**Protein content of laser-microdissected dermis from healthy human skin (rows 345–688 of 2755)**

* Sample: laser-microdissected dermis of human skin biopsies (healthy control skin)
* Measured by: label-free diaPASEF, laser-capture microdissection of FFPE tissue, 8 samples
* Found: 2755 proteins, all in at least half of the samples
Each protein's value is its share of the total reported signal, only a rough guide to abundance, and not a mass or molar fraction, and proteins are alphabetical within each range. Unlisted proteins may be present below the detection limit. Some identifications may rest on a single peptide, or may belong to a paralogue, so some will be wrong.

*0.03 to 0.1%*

| Gene | Description |
| --- | --- |
| AHNAK2 | Protein AHNAK2 |
| ALDH2 | Aldehyde dehydrogenase, mitochondrial |
| ALDH9A1 | 4-trimethylaminobutyraldehyde dehydrogenase |
| APOA4 | Apolipoprotein A-IV |
| ATP1A1 | Sodium/potassium-transporting ATPase subunit alpha-1 |
| ATP5PO | ATP synthase peripheral stalk subunit OSCP, mitochondrial |
| CD44 | CD44 antigen |
| COL15A1 | Collagen alpha-1(XV) chain |
| FLG | Filaggrin |
| FLNB | Filamin-B |
| GANAB | Neutral alpha-glucosidase AB |
| GNB1 | Guanine nucleotide-binding protein G(I)/G(S)/G(T) subunit beta-1 |
| GPNMB | Transmembrane glycoprotein NMB |
| HLA-DRA | HLA class II histocompatibility antigen, DR alpha chain |
| HNRNPA3 | Heterogeneous nuclear ribonucleoprotein A3 |
| HNRNPM | Heterogeneous nuclear ribonucleoprotein M |
| HP1BP3 | Heterochromatin protein 1-binding protein 3 |
| HSPA2 | Heat shock-related 70 kDa protein 2 |
| IDH1 | Isocitrate dehydrogenase [NADP] cytoplasmic |
| IGHV3-74 | Immunoglobulin heavy variable 3-74 |
| KNG1 | Kininogen-1 |
| LRP1 | Prolow-density lipoprotein receptor-related protein 1 |
| MACROH2A1 | Core histone macro-H2A.1 |
| MAPK1 | Mitogen-activated protein kinase 1 |
| MYLK | Myosin light chain kinase, smooth muscle |
| NID1 | Nidogen-1 |
| NLN | Neurolysin, mitochondrial |
| P4HB | Protein disulfide-isomerase |
| PCBP1 | Poly(rC)-binding protein 1 |
| PEBP1 | Phosphatidylethanolamine-binding protein 1 |
| PGAM1 | Phosphoglycerate mutase 1 |
| PSMA1 | Proteasome subunit alpha type-1 |
| RPL27A | Large ribosomal subunit protein uL15 |
| RPS13 | Small ribosomal subunit protein uS15 |
| SEPTIN2 | Septin-2 |
| SND1 | Staphylococcal nuclease domain-containing protein 1 |
| UBA1 | Ubiquitin-like modifier-activating enzyme 1 |
| XRCC5 | X-ray repair cross-complementing protein 5 |
| ZDBF2 | DBF4-type zinc finger-containing protein 2 |

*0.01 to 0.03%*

| Gene | Protein name |
| --- | --- |
| ABI3BP | Target of Nesh-SH3 |
| ACADVL | Very long-chain specific acyl-CoA dehydrogenase, mitochondrial |
| ACAT1 | Acetyl-CoA acetyltransferase, mitochondrial |
| ACO1 | Cytoplasmic aconitate hydratase |
| ACO2 | Aconitate hydratase, mitochondrial |
| ACTR1A | Alpha-centractin |
| ADD3 | Gamma-adducin |
| AGRN | Agrin |
| AHCY | Adenosylhomocysteinase |
| AK1 | Adenylate kinase isoenzyme 1 |
| AK2 | Adenylate kinase 2, mitochondrial |
| AK3 | GTP:AMP phosphotransferase AK3, mitochondrial |
| AKR1A1 | Aldo-keto reductase family 1 member A1 |
| AKR1C3 | Aldo-keto reductase family 1 member C3 |
| ALDH1B1 | Aldehyde dehydrogenase X, mitochondrial |
| ALDH3A2 | Aldehyde dehydrogenase family 3 member A2 |
| ALDH7A1 | Alpha-aminoadipic semialdehyde dehydrogenase |
| ANXA11 | Annexin A11 |
| ANXA4 | Annexin A4 |
| ANXA7 | Annexin A7 |
| AP2M1 | AP-2 complex subunit mu |
| APEX1 | DNA repair nuclease/redox regulator APEX1 |
| APRT | Adenine phosphoribosyltransferase |
| AQP1 | Aquaporin-1 |
| ARHGAP1 | Rho GTPase-activating protein 1 |
| ARID1B | AT-rich interactive domain-containing protein 1B |
| ARL6IP5 | PRA1 family protein 3 |
| ARMCX1 | Armadillo repeat-containing X-linked protein 1 |
| ARPC2 | Actin-related protein 2/3 complex subunit 2 |
| ARPC3 | Actin-related protein 2/3 complex subunit 3 |
| ATIC | Bifunctional purine biosynthesis protein ATIC |
| ATP5F1C | ATP synthase F(1) complex subunit gamma, mitochondrial |
| ATP5MF | ATP synthase F(0) complex subunit f, mitochondrial |
| ATP5MG | ATP synthase F(0) complex subunit g, mitochondrial |
| ATP5PB | ATP synthase peripheral stalk subunit b, mitochondrial |
| BCAM | Basal cell adhesion molecule |
| BLVRA | Biliverdin reductase A |
| BLVRB | Flavin reductase (NADPH) |
| C1S | Complement C1s subcomponent |
| C5 | Complement C5 |
| C8A | Complement component C8 alpha chain |
| CA1 | Carbonic anhydrase 1 |
| CALML5 | Calmodulin-like protein 5 |
| CALR | Calreticulin |
| CAND1 | Cullin-associated NEDD8-dissociated protein 1 |
| CANX | Calnexin |
| CAPG | Macrophage-capping protein |
| CAPN1 | Calpain-1 catalytic subunit |
| CAPN2 | Calpain-2 catalytic subunit |
| CAPZA2 | F-actin-capping protein subunit alpha-2 |
| CAPZB | F-actin-capping protein subunit beta |
| CAST | Calpastatin |
| CAT | Catalase |
| CCT3 | T-complex protein 1 subunit gamma |
| CCT6A | T-complex protein 1 subunit zeta |
| CCT7 | T-complex protein 1 subunit eta |
| CCT8 | T-complex protein 1 subunit theta |
| CD99 | CD99 antigen |
| CDC42 | Cell division control protein 42 homolog |
| CDC5L | Cell division cycle 5-like protein |
| CDH13 | Cadherin-13 |
| CES1 | Liver carboxylesterase 1 |
| CFB | Complement factor B |
| CIRBP | Cold-inducible RNA-binding protein |
| CNDP2 | Cytosolic non-specific dipeptidase |
| COL28A1 | Collagen alpha-1(XXVIII) chain |
| COL2A1 | Collagen alpha-1(II) chain |
| COL5A3 | Collagen alpha-3(V) chain |
| COL6A5 | Collagen alpha-5(VI) chain |
| COLEC12 | Collectin-12 |
| COPA | Coatomer subunit alpha |
| CORO1C | Coronin-1C |
| COTL1 | Coactosin-like protein |
| CRIP1 | Cysteine-rich protein 1 |
| CRIP2 | Cysteine-rich protein 2 |
| CRYZ | Quinone oxidoreductase |
| CST3 | Cystatin-C |
| CSTB | Cystatin-B |
| CXCL12 | Stromal cell-derived factor 1 |
| CYFIP1 | Cytoplasmic FMR1-interacting protein 1 |
| DARS1 | Aspartate--tRNA ligase, cytoplasmic |
| DBI | Acyl-CoA-binding protein |
| DDAH1 | N(G),N(G)-dimethylarginine dimethylaminohydrolase 1 |
| DDOST | Dolichyl-diphosphooligosaccharide--protein glycosyltransferase 48 kDa subunit |
| DDX17 | Probable ATP-dependent RNA helicase DDX17 |
| DECR1 | 2,4-dienoyl-CoA reductase [(3E)-enoyl-CoA-producing], mitochondrial |
| DHX9 | ATP-dependent RNA helicase A |
| DLD | Dihydrolipoyl dehydrogenase, mitochondrial |
| DNM2 | Dynamin-2 |
| DPP4 | Dipeptidyl peptidase 4 |
| DSC3 | Desmocollin-3 |
| DSG1 | Desmoglein-1 |
| DSTN | Destrin |
| DYNC1H1 | Cytoplasmic dynein 1 heavy chain 1 |
| EEF1D | Elongation factor 1-delta |
| EEF1G | Elongation factor 1-gamma |
| EFEMP1 | EGF-containing fibulin-like extracellular matrix protein 1 |
| EHD4 | EH domain-containing protein 4 |
| EIF3C | Eukaryotic translation initiation factor 3 subunit C |
| EIF4H | Eukaryotic translation initiation factor 4H |
| EIF5A | Eukaryotic translation initiation factor 5A-1 |
| EMD | Emerin |
| ENTPD1 | Ectonucleoside triphosphate diphosphohydrolase 1 |
| EPB41L2 | Band 4.1-like protein 2 |
| ERH | Enhancer of rudimentary homolog |
| ESD | S-formylglutathione hydrolase |
| ESYT1 | Extended synaptotagmin-1 |
| ETFB | Electron transfer flavoprotein subunit beta |
| FHL1 | Four and a half LIM domains protein 1 |
| FLNC | Filamin-C |
| FSCN1 | Fascin |
| FUBP1 | Far upstream element-binding protein 1 |
| G6PD | Glucose-6-phosphate 1-dehydrogenase |
| GC | Vitamin D-binding protein |
| GET3 | ATPase GET3 |
| GLO1 | Lactoylglutathione lyase |
| GLOD4 | Glyoxalase domain-containing protein 4 |
| GOT2 | Aspartate aminotransferase, mitochondrial |
| GPX3 | Glutathione peroxidase 3 |
| GRHPR | Glyoxylate reductase/hydroxypyruvate reductase |
| GSTM3 | Glutathione S-transferase Mu 3 |
| H1-10 | Histone H1.10 |
| H1-3 | Histone H1.3 |
| HADH | Hydroxyacyl-coenzyme A dehydrogenase, mitochondrial |
| HDLBP | Vigilin |
| HK1 | Hexokinase-1 |
| HLA-B | HLA class I histocompatibility antigen, B alpha chain |
| HMCN2 | Hemicentin-2 |
| HNRNPA0 | Heterogeneous nuclear ribonucleoprotein A0 |
| HNRNPD | Heterogeneous nuclear ribonucleoprotein D0 |
| HNRNPH1 | Heterogeneous nuclear ribonucleoprotein H |
| HNRNPR | Heterogeneous nuclear ribonucleoprotein R |
| HRG | Histidine-rich glycoprotein |
| HSD17B10 | 3-hydroxyacyl-CoA dehydrogenase type-2 |
| HSPD1 | 60 kDa heat shock protein, mitochondrial |
| HSPE1 | 10 kDa heat shock protein, mitochondrial |
| IGHV3-7 | Immunoglobulin heavy variable 3-7 |
| IGHV5-51 | Immunoglobulin heavy variable 5-51 |
| IGKV1D-13 | Immunoglobulin kappa variable 1D-13 |
| IGKV2D-29 | Immunoglobulin kappa variable 2D-29 |
| IGLV2-8 | Immunoglobulin lambda variable 2-8 |
| IGLV3-21 | Immunoglobulin lambda variable 3-21 |
| ILF2 | Interleukin enhancer-binding factor 2 |
| ITGA5 | Integrin alpha-5 |
| ITGB4 | Integrin beta-4 |
| JUP | Junction plakoglobin |
| KANK2 | KN motif and ankyrin repeat domain-containing protein 2 |
| KHDRBS1 | KH domain-containing, RNA-binding, signal transduction-associated protein 1 |
| KHSRP | Far upstream element-binding protein 2 |
| KPNB1 | Importin subunit beta-1 |
| KRAS | GTPase KRas |
| KRT4 | Keratin, type II cytoskeletal 4 |
| KRT6B | Keratin, type II cytoskeletal 6B |
| KRT77 | Keratin, type II cytoskeletal 1b |
| LAMA4 | Laminin subunit alpha-4 |
| LAP3 | Cytosol aminopeptidase |
| LMNB1 | Lamin-B1 |
| LMOD1 | Leiomodin-1 |
| LOX | Protein-lysine 6-oxidase |
| LPP | Lipoma-preferred partner |
| LTA4H | Leukotriene A-4 hydrolase |
| MAPK14 | Mitogen-activated protein kinase 14 |
| MAPRE1 | Microtubule-associated protein RP/EB family member 1 |
| MAST2 | Microtubule-associated serine/threonine-protein kinase 2 |
| MATN2 | Matrilin-2 |
| MATR3 | Matrin-3 |
| MCAM | Cell surface glycoprotein MUC18 |
| MIF | Macrophage migration inhibitory factor |
| MPZ | Myelin protein P0 |
| MRPL3 | Large ribosomal subunit protein uL3m |
| MYADM | Myeloid-associated differentiation marker |
| MYOF | Myoferlin |
| NAGK | N-acetyl-D-glucosamine kinase |
| NCOA5 | Nuclear receptor coactivator 5 |
| NID2 | Nidogen-2 |
| NIPSNAP2 | Protein NipSnap homolog 2 |
| NOLC1 | Nucleolar and coiled-body phosphoprotein 1 |
| NONO | Non-POU domain-containing octamer-binding protein |
| NPM1 | Nucleophosmin |
| NT5E | 5'-nucleotidase |
| NUMA1 | Nuclear mitotic apparatus protein 1 |
| OGDH | 2-oxoglutarate dehydrogenase complex component E1 |
| ORM1 | Alpha-1-acid glycoprotein 1 |
| ORM2 | Alpha-1-acid glycoprotein 2 |
| OTUB1 | Ubiquitin thioesterase OTUB1 |
| PA2G4 | Proliferation-associated protein 2G4 |
| PABPC1 | Polyadenylate-binding protein 1 |
| PARP1 | Poly [ADP-ribose] polymerase 1 |
| PCBP2 | Poly(rC)-binding protein 2 |
| PCMT1 | Protein-L-isoaspartate(D-aspartate) O-methyltransferase |
| PCOLCE | Procollagen C-endopeptidase enhancer 1 |
| PCYOX1 | Prenylcysteine oxidase 1 |
| PDCD4 | Programmed cell death protein 4 |
| PDIA6 | Protein disulfide-isomerase A6 |
| PGLS | 6-phosphogluconolactonase |
| PGM2 | Phosphopentomutase |
| PGRMC1 | Membrane-associated progesterone receptor component 1 |
| PHGDH | D-3-phosphoglycerate dehydrogenase |
| PKP1 | Plakophilin-1 |
| PLIN3 | Perilipin-3 |
| PPA1 | Inorganic pyrophosphatase |
| PPL | Periplakin |
| PPP1CA | Serine/threonine-protein phosphatase PP1-alpha catalytic subunit |
| PPP2CB | Serine/threonine-protein phosphatase 2A catalytic subunit beta isoform |
| PPP2R1A | Serine/threonine-protein phosphatase 2A 65 kDa regulatory subunit A alpha isoform |
| PREX1 | Phosphatidylinositol 3,4,5-trisphosphate-dependent Rac exchanger 1 protein |
| PRKAR1A | cAMP-dependent protein kinase type I-alpha regulatory subunit |
| PRKDC | DNA-dependent protein kinase catalytic subunit |
| PSMA4 | Proteasome subunit alpha type-4 |
| PSMA7 | Proteasome subunit alpha type-7 |
| PSMB1 | Proteasome subunit beta type-1 |
| PSMD11 | 26S proteasome non-ATPase regulatory subunit 11 |
| PSMD2 | 26S proteasome non-ATPase regulatory subunit 2 |
| PTBP1 | Polypyrimidine tract-binding protein 1 |
| PTMA | Prothymosin alpha |
| RAB11B | Ras-related protein Rab-11B |
| RAB5C | Ras-related protein Rab-5C |
| RAB7A | Ras-related protein Rab-7a |
| RACK1 | Small ribosomal subunit protein RACK1 |
| RAN | GTP-binding nuclear protein Ran |
| RAP1A | Ras-related protein Rap-1A |
| RAP1BL | Ras-related protein Rap-1b-like protein |
| RBMX | RNA-binding motif protein, X chromosome |
| REEP5 | Receptor expression-enhancing protein 5 |
| RNPEP | Aminopeptidase B |
| RPL10A | Large ribosomal subunit protein uL1 |
| RPL12 | Large ribosomal subunit protein uL11 |
| RPL13 | Large ribosomal subunit protein eL13 |
| RPL14 | Large ribosomal subunit protein eL14 |
| RPL15 | Large ribosomal subunit protein eL15 |
| RPL18 | Large ribosomal subunit protein eL18 |
| RPL22 | Large ribosomal subunit protein eL22 |
| RPL31 | Large ribosomal subunit protein eL31 |
| RPL4 | Large ribosomal subunit protein uL4 |
| RPL7 | Large ribosomal subunit protein uL30 |
| RPL7A | Large ribosomal subunit protein eL8 |
| RPLP0 | Large ribosomal subunit protein uL10 |
| RPN1 | Dolichyl-diphosphooligosaccharide--protein glycosyltransferase subunit 1 |
| RPS12 | Small ribosomal subunit protein eS12 |
| RPS14 | Small ribosomal subunit protein uS11 |
| RPS15A | Small ribosomal subunit protein uS8 |
| RPS16 | Small ribosomal subunit protein uS9 |
| RPS18 | Small ribosomal subunit protein uS13 |
| RPS2 | Small ribosomal subunit protein uS5 |
| RPS25 | Small ribosomal subunit protein eS25 |
| RPS3A | Small ribosomal subunit protein eS1 |
| RPS6 | Small ribosomal subunit protein eS6 |
| RPS8 | Small ribosomal subunit protein eS8 |
| RRBP1 | Ribosome-binding protein 1 |
| RSU1 | Ras suppressor protein 1 |
| S100A11 | Protein S100-A11 |
| SAMHD1 | Deoxynucleoside triphosphate triphosphohydrolase SAMHD1 |
| SEPTIN10 | Septin-10 |
| SEPTIN11 | Septin-11 |
| SEPTIN7 | Septin-7 |
| SEPTIN9 | Septin-9 |
| SERPINB1 | Leukocyte elastase inhibitor |
| SERPINB5 | Serpin B5 |
| SERPINB6 | Serpin B6 |
| SERPINF1 | Pigment epithelium-derived factor |
| SFPQ | Splicing factor, proline- and glutamine-rich |
| SIRT6 | NAD-dependent protein deacylase sirtuin-6 |
| SLC25A24 | Mitochondrial adenyl nucleotide antiporter SLC25A24 |
| SLC4A1 | Band 3 anion transport protein |
| SNRPD3 | Small nuclear ribonucleoprotein Sm D3 |
| SNX2 | Sorting nexin-2 |
| SOD1 | Superoxide dismutase [Cu-Zn] |
| SOD2 | Superoxide dismutase [Mn], mitochondrial |
| SORBS1 | Sorbin and SH3 domain-containing protein 1 |
| SRI | Sorcin |
| SRSF4 | Serine/arginine-rich splicing factor 4 |
| SRSF7 | Serine/arginine-rich splicing factor 7 |
| STIP1 | Stress-induced-phosphoprotein 1 |
| STOM | Stomatin |
| SYBU | Syntabulin |
| SYNCRIP | Heterogeneous nuclear ribonucleoprotein Q |
| SYNM | Synemin |
| SYPL1 | Synaptophysin-like protein 1 |
| TALDO1 | Transaldolase |
| TCP1 | T-complex protein 1 subunit alpha |
| TMEM63A | Mechanosensitive cation channel TMEM63A |
| TNS1 | Tensin-1 |
| TOM1 | Target of Myb1 membrane trafficking protein |
| TPP1 | Tripeptidyl-peptidase 1 |
| TRIM28 | Transcription intermediary factor 1-beta |
| TRIM4 | E3 ubiquitin-protein ligase TRIM4 |
| TTR | Transthyretin |
| TUBA3C | Tubulin alpha-3C chain |
| TUFM | Elongation factor Tu, mitochondrial |
| TYMP | Thymidine phosphorylase |
| UBE2N | Ubiquitin-conjugating enzyme E2 N |
| UGP2 | UTP--glucose-1-phosphate uridylyltransferase |
| UQCRFS1 | Cytochrome b-c1 complex subunit Rieske, mitochondrial |
| VAPA | Vesicle-associated membrane protein-associated protein A |
| VASP | Vasodilator-stimulated phosphoprotein |
| VPS26A | Vacuolar protein sorting-associated protein 26A |
| VPS35 | Vacuolar protein sorting-associated protein 35 |
| VWA1 | von Willebrand factor A domain-containing protein 1 |
| VWA5A | von Willebrand factor A domain-containing protein 5A |
| VWF | von Willebrand factor |
| XRCC6 | X-ray repair cross-complementing protein 6 |
| YWHAH | 14-3-3 protein eta |
| YWHAQ | 14-3-3 protein theta |
| ZMYM3 | Zinc finger MYM-type protein 3 |
| ZYX | Zyxin |